Homo sapiens CPAMD8 (C3 and PZP-like alpha-2-macroglobulin domain-containing protein 8) [Q8IZJ3]

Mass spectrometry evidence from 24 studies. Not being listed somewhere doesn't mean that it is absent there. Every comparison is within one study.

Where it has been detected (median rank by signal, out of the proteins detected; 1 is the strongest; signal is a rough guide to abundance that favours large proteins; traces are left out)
• aqueous humor; #96 of 700 (7 studies, 60 to 160)
• osteoblasts; #430 of 7100 (1 study)
• vitreous humor; #220 of 600 (4 studies, 98 to 310)
• inner annulus fibrosus; #530 of 970 (1 study)
• semen; #510 of 780 (1 study)
• NP/inner annulus fibrosus; #660 of 990 (1 study)
• outer annulus fibrosus; #930 of 1500 (1 study)
• embryoid bodies; #5600 of 9000 (1 study)
• colorectal tumor; #6700 of 10000 (1 study)

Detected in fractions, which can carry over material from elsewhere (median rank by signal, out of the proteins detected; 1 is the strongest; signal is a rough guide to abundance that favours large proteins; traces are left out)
• blood plasma, depleted of abundant proteins; #180 of 2200 (3 studies, 160 to 520)
• aqueous humor, depleted of abundant proteins; #120 of 530 (1 study)

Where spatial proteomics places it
• nucleus (UniProt gives secreted and cell membrane); NCI-H1568 cells

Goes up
• term vs second trimester gestation, in extracellular vesicles isolated from human amniotic fluid: 6.2-fold (n=6)
• embryoid body differentiation vs undifferentiated stem cells, in embryoid bodies differentiated from human H9 embryonic stem cells vs human H9 embryonic stem cells: 2.3-fold (n=3)
• embryoid body differentiation vs undifferentiated stem cells, in embryoid bodies differentiated from human HS980 embryonic stem cells vs human HS980 embryonic stem cells: 1.4-fold (n=3)

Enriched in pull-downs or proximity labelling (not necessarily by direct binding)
• nanoparticle set B enrichment vs no nanoparticles, in human cerebrospinal fluid peptides in the flow-through of mixed-mode anion exchange glycopeptide enrichment: 8-fold (n=2)

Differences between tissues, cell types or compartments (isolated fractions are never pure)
• extracellular vesicles vs input CSF, in Homo sapiens cerebrospinal fluid: 4.4-fold higher (n=2, technical repeats)